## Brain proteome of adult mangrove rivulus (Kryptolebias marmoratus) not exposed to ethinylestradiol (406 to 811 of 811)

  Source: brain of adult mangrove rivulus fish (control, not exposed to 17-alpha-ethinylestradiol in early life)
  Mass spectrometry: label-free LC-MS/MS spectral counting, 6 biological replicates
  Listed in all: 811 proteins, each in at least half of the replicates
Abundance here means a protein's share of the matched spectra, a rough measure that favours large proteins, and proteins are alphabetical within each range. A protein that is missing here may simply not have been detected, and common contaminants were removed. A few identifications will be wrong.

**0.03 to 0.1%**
NP_510972.1 (cytochrome c oxidase subunit II (mitochondrion)); XP_017260194.1 (cytochrome c oxidase subunit 7A2, mitochondrial-like); XP_017261206.1 (protein piccolo-like isoform X1); XP_017261637.1 (endoplasmin); XP_017262678.1 (ELAV-like protein 4 isoform X2); XP_017262865.1 (MICOS complex subunit MIC13); XP_017263319.1 (creatine kinase B-type); XP_017263715.1; XP_017264195.1; XP_017264768.1 (methylmalonate-semialdehyde dehydrogenase [acylating], mitochondrial-like); XP_017267110.1 (ATPase inhibitor B, mitochondrial-like); XP_017267252.1 (superoxide dismutase); XP_017268682.1 (clathrin coat assembly protein AP180); XP_017268886.1 (NADH dehydrogenase [ubiquinone] 1 alpha subcomplex subunit 7); XP_017269830.1 (serine/threonine-protein phosphatase 2B catalytic subunit alpha isoform); XP_017270022.1 (neurofilament light polypeptide-like); XP_017270065.1 (ran-specific GTPase-activating protein); XP_017270917.1 (flotillin-1-like); XP_017271491.1 (protein phosphatase 1A); XP_017271505.1 (succinate dehydrogenase [ubiquinone] iron-sulfur subunit, mitochondrial-like); XP_017272011.1 (fascin); XP_017272265.1 (ATP synthase subunit f, mitochondrial); XP_017273674.1 (phosphatidylinositol transfer protein alpha isoform); XP_017274088.1 (parvalbumin beta); XP_017274796.1 (syntaxin-binding protein 6 isoform X1); XP_017278437.1 (ubiquitin-conjugating enzyme E2 N); XP_017278960.1 (sodium/potassium-transporting ATPase subunit beta-1).
XP_017279323.1 (microtubule-associated protein 2); XP_017279690.1 (heat shock 70 kDa protein 4); XP_017280440.1 (Golgi-associated plant pathogenesis-related protein 1); XP_017280504.1 (synaptic vesicle glycoprotein 2A-like); XP_017281364.1; XP_017281841.1 (phosphate carrier protein, mitochondrial isoform X2); XP_017282194.1 (cytochrome b-c1 complex subunit 7); XP_017282531.1 (reticulon-3-like isoform X3); XP_017283668.1 (THO complex subunit 4 isoform X1); XP_017283681.1 (LOW QUALITY PROTEIN: neuroblast differentiation-associated protein AHNAK-like); XP_017284559.1 (amine oxidase [flavin-containing] B); XP_017284758.1 (adenosylhomocysteinase); XP_017284901.1 (ATP-citrate synthase); XP_017285606.1 (gamma-adducin-like); XP_017286976.1 (copine-1); XP_017287761.1 (calcium/calmodulin-dependent protein kinase type II subunit beta); XP_017290085.1 (proteasome subunit alpha type-5); XP_017290139.1 (cytochrome c oxidase subunit 7A-related protein, mitochondrial); XP_017290504.1 (cytochrome c oxidase subunit NDUFA4-like); XP_017290944.1 (protein bassoon-like isoform X1); XP_017290949.1; XP_017291046.1; XP_017294424.1 (translation machinery-associated protein 7); XP_017294950.1 (creatine kinase M-type); XP_017295656.1; XP_017295756.1 (apolipoprotein A-IV-like); XP_017295855.1 (T-complex protein 1 subunit beta).
XP_017296418.1 (elongation factor 1-beta isoform X1); XP_017296642.1 (ELAV-like protein 1).

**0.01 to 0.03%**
XP_017259453.1 (LIM zinc-binding domain-containing Nebulette-like, partial); XP_017259456.1 (F-actin-capping protein subunit alpha-2, partial); XP_017259680.1 (dynein light chain roadblock-type 1); XP_017259705.1 (complement C3-like, partial); XP_017259743.1 (myelin expression factor 2-like isoform X2); XP_017259782.1 (carbonic anhydrase-like); XP_017259800.1 (high mobility group protein B2-like); XP_017259948.1; XP_017260281.1 (serine/arginine-rich splicing factor 4-like isoform X1); XP_017260283.1 (60S ribosomal protein L35a); XP_017260292.1 (NADH dehydrogenase [ubiquinone] 1 alpha subcomplex subunit 2); XP_017260766.1 (proteasome subunit beta type-7-like isoform X1); XP_017260894.1 (probable glutamate receptor, partial); XP_017261319.1 (sulfide:quinone oxidoreductase, mitochondrial); XP_017261611.1 (dnaJ homolog subfamily A member 2); XP_017261748.1 (peptidyl-prolyl cis-trans isomerase FKBP4); XP_017261835.1; XP_017261915.1 (glycine--tRNA ligase); XP_017262427.1 (14 kDa phosphohistidine phosphatase-like); XP_017262560.1; XP_017262753.1 (guanine nucleotide-binding protein G(q) subunit alpha-like isoform X1); XP_017263304.1 (microtubule-associated protein 1B); XP_017263357.1 (beta-centractin); XP_017263605.1 (protein ABHD14B); XP_017263840.1; XP_017263956.1 (RNA-binding motif protein, X chromosome); XP_017264159.1 (sodium- and chloride-dependent GABA transporter 3); XP_017264354.1 (carboxypeptidase E); XP_017264469.1 (high mobility group nucleosome-binding domain-containing protein 3 isoform X5); XP_017264488.1 (proteasome subunit alpha type-6 isoform X1).
XP_017264653.1 (heat shock protein HSP 90-alpha); XP_017264680.1 (heterogeneous nuclear ribonucleoprotein U); XP_017264752.1 (26S protease regulatory subunit 4); XP_017264785.1; XP_017265249.1 (dnaJ homolog subfamily C member 5-like isoform X1); XP_017265301.1 (proteasome subunit alpha type-2); XP_017265512.1 (isovaleryl-CoA dehydrogenase, mitochondrial); XP_017265613.1 (NADH dehydrogenase [ubiquinone] 1 alpha subcomplex subunit 10, mitochondrial); XP_017266007.1 (actin-related protein 2/3 complex subunit 3); XP_017266110.1 (AP2-associated protein kinase 1-like); XP_017266162.1; XP_017266433.1 (calreticulin-like); XP_017266557.1; XP_017266573.1 (V-type proton ATPase subunit H isoform X1); XP_017266590.1; XP_017266650.1 (NADH dehydrogenase [ubiquinone] flavoprotein 2, mitochondrial); XP_017266660.1 (serine--tRNA ligase, cytoplasmic); XP_017266780.1; XP_017266819.1; XP_017266985.1 (40S ribosomal protein S16); XP_017267008.1 (NADH dehydrogenase [ubiquinone] 1 alpha subcomplex subunit 12); XP_017267043.1; XP_017267103.1; XP_017267241.1; XP_017267465.1 (gephyrin isoform X1); XP_017267532.1 (T-complex protein 1 subunit alpha); XP_017267632.1 (dynein light chain 2, cytoplasmic-like); XP_017267650.1 (40S ribosomal protein S3a); XP_017267757.1 (NADH dehydrogenase [ubiquinone] iron-sulfur protein 4, mitochondrial); XP_017267931.1 (septin-2).
XP_017267965.1 (nucleophosmin-like); XP_017267969.1 (carbonic anhydrase 4); XP_017267992.1 (complement component 1 Q subcomponent-binding protein, mitochondrial); XP_017268003.1 (ATP synthase subunit g, mitochondrial-like); XP_017268683.1; XP_017268703.1; XP_017268719.1 (14-3-3 protein zeta/delta); XP_017268803.1 (NADH dehydrogenase [ubiquinone] iron-sulfur protein 7, mitochondrial); XP_017269058.1; XP_017269382.1; XP_017269438.1 (homer protein homolog 1-like isoform X1); XP_017270008.1 (ELAV-like protein 1 isoform X1); XP_017270420.1 (F-actin-capping protein subunit alpha-1); XP_017270432.1 (reticulon-1 isoform X2); XP_017270475.1 (40S ribosomal protein S20); XP_017270930.1 (glyceraldehyde-3-phosphate dehydrogenase); XP_017270970.1 (cytochrome c oxidase subunit 6B1); XP_017271096.1 (adaptin ear-binding coat-associated protein 1-like isoform X1); XP_017272000.1 (ATP-dependent RNA helicase DDX39A-like); XP_017272097.1 (probable ATP-dependent RNA helicase DDX5); XP_017272131.1; XP_017272163.1; XP_017272177.1 (cathepsin D); XP_017272200.1 (3-mercaptopyruvate sulfurtransferase-like); XP_017272202.1 (3-mercaptopyruvate sulfurtransferase-like); XP_017272211.1 (interleukin enhancer-binding factor 3 isoform X1); XP_017272351.1 (up-regulated during skeletal muscle growth protein 5); XP_017272356.1 (40S ribosomal protein S15a); XP_017272583.1 (annexin A1); XP_017272986.1 (alcohol dehydrogenase class-3).
XP_017273028.1 (serine/arginine-rich splicing factor 5); XP_017273260.1 (6-phosphogluconate dehydrogenase, decarboxylating); XP_017273300.1 (vesicle-associated membrane protein-associated protein B/C isoform X1); XP_017273302.1 (charged multivesicular body protein 4b); XP_017273313.1 (band 4.1-like protein 1 isoform X4); XP_017273316.1 (sodium-dependent neutral amino acid transporter SLC6A17); XP_017273608.1; XP_017274017.1 (hemoglobin subunit alpha-like); XP_017274190.1; XP_017274205.1 (cAMP-regulated phosphoprotein 19); XP_017274225.1; XP_017274277.1 (26S protease regulatory subunit 6A); XP_017274390.1 (NADH dehydrogenase [ubiquinone] 1 alpha subcomplex subunit 9, mitochondrial); XP_017274412.1 (metallothionein); XP_017274464.1; XP_017274494.1 (cadherin-13); XP_017275145.1 (hepatoma-derived growth factor-related protein 3 isoform X3); XP_017275181.1 (CDGSH iron-sulfur domain-containing protein 1); XP_017275245.1 (cytoplasmic FMR1-interacting protein 2 isoform X1); XP_017275497.1 (40S ribosomal protein S25); XP_017275763.1 (glutamate decarboxylase 1-like isoform X1); XP_017275849.1 (profilin-2-like isoform X2); XP_017275978.1 (SH3-containing GRB2-like protein 3-interacting protein 1 isoform X10); XP_017276321.1 (microtubule-associated protein 4-like isoform X6); XP_017276516.1; XP_017276543.1; XP_017276735.1 (protein ABHD11); XP_017276966.1 (cysteine-rich protein 2-like isoform X1); XP_017277224.1 (core histone macro-H2A.2); XP_017277250.1 (coagulation factor X-like).
XP_017277414.1 (parvalbumin beta-like); XP_017277607.1 (retinol-binding protein 1); XP_017277659.1 (elongation factor 2); XP_017277714.1 (calcium-binding mitochondrial carrier protein Aralar1-like isoform X1); XP_017277735.1; XP_017277875.1 (proteasome subunit alpha type-7); XP_017279113.1 (pyruvate kinase PKM-like isoform X2); XP_017279241.1 (igLON family member 5); XP_017279260.1; XP_017279410.1 (translationally-controlled tumor protein); XP_017279506.1 (TATA-binding protein-associated factor 2N isoform X1); XP_017279704.1 (sideroflexin-1); XP_017279723.1 (cytochrome c oxidase subunit 5B, mitochondrial-like); XP_017280212.1 (tubulin-folding cofactor B); XP_017280337.1 (protein NDRG1-like isoform X1); XP_017280381.1; XP_017280566.1 (26S proteasome non-ATPase regulatory subunit 4-like); XP_017281006.1 (14 kDa phosphohistidine phosphatase); XP_017281291.1; XP_017281354.1 (lactoylglutathione lyase); XP_017281472.1 (LOW QUALITY PROTEIN: arf-GAP with GTPase, ANK repeat and PH domain-containing protein 3-like); XP_017281491.1; XP_017281550.1 (40S ribosomal protein S5); XP_017281568.1 (microtubule-associated protein RP/EB family member 2 isoform X1); XP_017281850.1 (cytoplasmic dynein 1 light intermediate chain 1-like); XP_017281860.1 (sodium/potassium-transporting ATPase subunit beta-233-like); XP_017281868.1 (rho GTPase-activating protein 1); XP_017282324.1 (drebrin isoform X1); XP_017282355.1 (long-chain specific acyl-CoA dehydrogenase, mitochondrial); XP_017283063.1 (adaptin ear-binding coat-associated protein 1-like).
XP_017283064.1 (flotillin-1); XP_017283074.1 (cytochrome c oxidase subunit 6B1-like); XP_017283115.1 (nectin-2-like isoform X1); XP_017283223.1 (hematological and neurological expressed 1 protein-like); XP_017283362.1 (transcriptional activator protein Pur-beta); XP_017283457.1 (hyaluronan and proteoglycan link protein 1-like); XP_017283539.1 (T-complex protein 1 subunit eta); XP_017283556.1 (inorganic pyrophosphatase-like); XP_017283658.1 (rho GDP-dissociation inhibitor 1); XP_017283891.1 (NADH dehydrogenase [ubiquinone] 1 beta subcomplex subunit 4); XP_017283971.1 (microtubule-associated protein tau-like); XP_017284051.1 (growth arrest-specific protein 7-like); XP_017284091.1; XP_017284905.1 (2',3'-cyclic-nucleotide 3'-phosphodiesterase); XP_017285087.1 (T-complex protein 1 subunit gamma); XP_017285454.1; XP_017285738.1; XP_017285766.1; XP_017285978.1 (puromycin-sensitive aminopeptidase); XP_017286067.1 (host cell factor 1 isoform X1); XP_017286070.1 (protein NDRG3 isoform X2); XP_017286125.1; XP_017286259.1; XP_017286336.1; XP_017286346.1 (mitogen-activated protein kinase 1); XP_017286357.1 (60S ribosomal protein L10a); XP_017286391.1 (actin, cytoplasmic 2); XP_017286433.1; XP_017286551.1 (heterogeneous nuclear ribonucleoprotein U-like protein 1); XP_017286556.1 (40S ribosomal protein S3).
XP_017286908.1 (regulator of G-protein signaling 7); XP_017287034.1 (fish-egg lectin-like); XP_017287312.1 (isocitrate dehydrogenase); XP_017287849.1; XP_017288186.1 (UTP--glucose-1-phosphate uridylyltransferase-like isoform X2); XP_017288255.1 (gap junction alpha-1 protein); XP_017288506.1 (G protein-regulated inducer of neurite outgrowth 1); XP_017288995.1 (40S ribosomal protein S11); XP_017289231.1 (cytochrome c1, heme protein, mitochondrial); XP_017289610.1; XP_017289656.1 (14-3-3 protein epsilon); XP_017289715.1 (gamma-aminobutyric acid receptor-associated protein-like 2); XP_017290155.1 (N-terminal EF-hand calcium-binding protein 2 isoform X1); XP_017290460.1 (prolactin-like); XP_017290498.1 (NADH dehydrogenase [ubiquinone] iron-sulfur protein 3, mitochondrial); XP_017290663.1; XP_017290733.1 (calcineurin subunit B type 1); XP_017290893.1 (D-dopachrome decarboxylase-A-like); XP_017291185.1 (caskin-1); XP_017291746.1 (S-formylglutathione hydrolase isoform X2); XP_017291754.1 (flavin reductase (NADPH)); XP_017291814.1 (60S ribosomal protein L11); XP_017291826.1 (splicing factor, proline- and glutamine-rich isoform X2); XP_017291828.1 (elongation factor 1-alpha); XP_017291844.1 (acyl-protein thioesterase 2); XP_017292044.1 (EF-hand domain-containing protein D1-like); XP_017292207.1 (14-3-3 protein epsilon isoform X1); XP_017292550.1 (ubiquitin-conjugating enzyme E2 L3); XP_017292648.1; XP_017292883.1.
XP_017293190.1 (thioredoxin reductase 1, cytoplasmic-like isoform X1); XP_017293376.1; XP_017293418.1 (protein phosphatase 1B-like); XP_017293482.1 (flotillin-2-like); XP_017293601.1 (abl interactor 2 isoform X5); XP_017293789.1 (fructose-bisphosphate aldolase A); XP_017293860.1; XP_017293889.1 (proline synthase co-transcribed bacterial homolog protein); XP_017293914.1; XP_017294241.1 (26S protease regulatory subunit 7); XP_017294326.1; XP_017294512.1 (tubulin alpha-8 chain-like); XP_017294517.1 (protein ADP-ribosylarginine hydrolase-like isoform X1); XP_017294521.1 (ubiquitin-conjugating enzyme E2 variant 1-like); XP_017294956.1; XP_017295551.1; XP_017295697.1 (F-actin-uncapping protein RLTPR isoform X1); XP_017295843.1 (proteasome subunit beta type-6); XP_017295919.1 (60S ribosomal protein L12 isoform X1); XP_017296217.1 (small nuclear ribonucleoprotein-associated protein B'); XP_017296322.1 (neurofilament light polypeptide-like); XP_017296464.1 (60S ribosomal protein L22 isoform X2); XP_017296511.1 (synapsin-3-like); XP_017296537.1; XP_017296924.1 (40S ribosomal protein S18); XP_017296983.1 (NADH dehydrogenase [ubiquinone] iron-sulfur protein 8, mitochondrial); XP_017297109.1 (rho GDP-dissociation inhibitor 1-like, partial); XP_017297626.1 (cell surface glycoprotein 1-like).

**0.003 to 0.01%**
XP_017259274.1 (selenium-binding protein 1); XP_017259421.1 (glycogenin-1-like); XP_017259545.1 (thioredoxin-dependent peroxide reductase, mitochondrial); XP_017259679.1 (microtubule-associated proteins 1A/1B light chain 3A); XP_017259713.1; XP_017260474.1 (prohibitin-2-like, partial); XP_017260604.1 (lipoamide acyltransferase component of branched-chain alpha-keto acid dehydrogenase complex, mitochondrial); XP_017260725.1 (40S ribosomal protein S4, X isoform, partial); XP_017260771.1 (uncharacterized protein LOC108229612); XP_017260968.1; XP_017261264.1 (vesicular glutamate transporter 2); XP_017261572.1; XP_017261846.1 (aminoacyl tRNA synthase complex-interacting multifunctional protein 1); XP_017262280.1 (cystatin-B-like); XP_017262586.1 (mitochondrial import inner membrane translocase subunit Tim13); XP_017262881.1 (plasminogen activator inhibitor 1 RNA-binding protein-like isoform X1); XP_017262907.1 (dual specificity mitogen-activated protein kinase kinase 2); XP_017263027.1 (60S ribosomal protein L28); XP_017263128.1; XP_017263568.1 (alpha-enolase-like); XP_017264160.1 (sodium- and chloride-dependent GABA transporter 1 isoform X1); XP_017264409.1 (vesicle-associated membrane protein-associated protein B/C-like).
XP_017264749.1; XP_017265085.1; XP_017265218.1; XP_017265373.1 (heat shock 70 kDa protein 4L); XP_017265660.1 (histone-binding protein RBBP4); XP_017266005.1 (stomatin-like protein 2, mitochondrial); XP_017266128.1 (small nuclear ribonucleoprotein Sm D3); XP_017266206.1 (translation initiation factor IF-2-like); XP_017266305.1 (adenylate kinase isoenzyme 5); XP_017266444.1; XP_017267231.1 (microtubule-associated protein RP/EB family member 3-like isoform X2); XP_017268480.1 (O-acetyl-ADP-ribose deacetylase MACROD2 isoform X1); XP_017268515.1 (glutathione S-transferase 3-like); XP_017268998.1 (neuronal growth regulator 1 isoform X1); XP_017269575.1 (palmdelphin isoform X1); XP_017269963.1 (4F2 cell-surface antigen heavy chain); XP_017270033.1 (cytochrome c oxidase subunit 6A, mitochondrial); XP_017270323.1 (guanine nucleotide-binding protein G(q) subunit alpha isoform X1); XP_017270472.1 (chromobox protein homolog 5); XP_017270762.1 (40S ribosomal protein S19); XP_017270782.1 (apolipoprotein C-I); XP_017270976.1 (hydroxyacyl-coenzyme A dehydrogenase, mitochondrial).
XP_017271904.1 (NADH dehydrogenase [ubiquinone] 1 subunit C2-like); XP_017271926.1 (14-3-3 protein gamma-B); XP_017272143.1 (NADH dehydrogenase [ubiquinone] 1 alpha subcomplex subunit 6); XP_017272422.1; XP_017273004.1 (electron transfer flavoprotein-ubiquinone oxidoreductase, mitochondrial); XP_017273089.1 (spermidine synthase); XP_017273738.1 (hemoglobin subunit beta-1-like); XP_017273742.1 (cytochrome b-c1 complex subunit 2, mitochondrial isoform X2); XP_017273854.1 (NHP2-like protein 1); XP_017274809.1 (transcription elongation factor B polypeptide 2-like); XP_017274936.1 (branched-chain-amino-acid aminotransferase, cytosolic-like isoform X2); XP_017275278.1 (SH3 domain-binding glutamic acid-rich-like protein isoform X2); XP_017275416.1 (core histone macro-H2A.1 isoform X1); XP_017275431.1 (long-chain-fatty-acid--CoA ligase 6); XP_017275788.1; XP_017276324.1 (60S ribosomal protein L30); XP_017276452.1 (cholecystokinin-like); XP_017276497.1 (NADH dehydrogenase [ubiquinone] iron-sulfur protein 6, mitochondrial); XP_017276723.1 (T-complex protein 1 subunit zeta); XP_017277218.1; XP_017277362.1 (ras-related C3 botulinum toxin substrate 1); XP_017277641.1 (NADH dehydrogenase [ubiquinone] 1 alpha subcomplex subunit 13).
XP_017278249.1 (60S acidic ribosomal protein P0); XP_017278725.1 (A-kinase anchor protein 12 isoform X1); XP_017278762.1; XP_017279550.1 (C-terminal-binding protein 1-like isoform X1); XP_017280376.1 (dynamin-1-like protein isoform X1); XP_017280622.1; XP_017280830.1 (6-phosphogluconolactonase isoform X1); XP_017280891.1 (PDZ domain-containing protein GIPC1); XP_017281504.1 (guanylate kinase); XP_017281736.1 (very long-chain specific acyl-CoA dehydrogenase, mitochondrial); XP_017281898.1 (3-hydroxyisobutyrate dehydrogenase, mitochondrial-like); XP_017282428.1 (actin-related protein 3); XP_017282508.1 (bolA-like protein 2); XP_017282941.1 (60S ribosomal protein L17); XP_017283113.1 (uncharacterized protein LOC108242656); XP_017283819.1; XP_017284186.1 (complexin-3 isoform X1); XP_017284823.1; XP_017285501.1 (catalase); XP_017285567.1; XP_017286930.1 (proteasome inhibitor PI31 subunit); XP_017287686.1 (60S ribosomal protein L23).
XP_017287743.1 (ubiquitin-conjugating enzyme E2 L3-like); XP_017289264.1 (T-complex protein 1 subunit delta); XP_017289543.1 (synaptic vesicle membrane protein VAT-1 homolog); XP_017289748.1 (sulfotransferase 6B1); XP_017289800.1 (carnitine O-palmitoyltransferase 2, mitochondrial); XP_017290013.1 (neuronal membrane glycoprotein M6-b-like); XP_017290041.1 (bifunctional epoxide hydrolase 2); XP_017290771.1 (glyoxalase domain-containing protein 4); XP_017291392.1 (SAP domain-containing ribonucleoprotein); XP_017291845.1 (adenylate kinase 2, mitochondrial isoform X1); XP_017291941.1 (TSC22 domain family protein 1 isoform X1); XP_017292439.1; XP_017293263.1 (2-oxoisovalerate dehydrogenase subunit alpha, mitochondrial); XP_017293289.1; XP_017293689.1; XP_017293705.1 (NADH dehydrogenase [ubiquinone] 1 alpha subcomplex subunit 5); XP_017293720.1 (prefoldin subunit 2); XP_017293988.1 (nucleoside diphosphate kinase B-like); XP_017294077.1 (tubulin-specific chaperone A); XP_017294814.1; XP_017295301.1 (lamin-B2); XP_017295880.1.
XP_017296151.1; XP_017296312.1 (spectrin beta chain, non-erythrocytic 1-like isoform X1).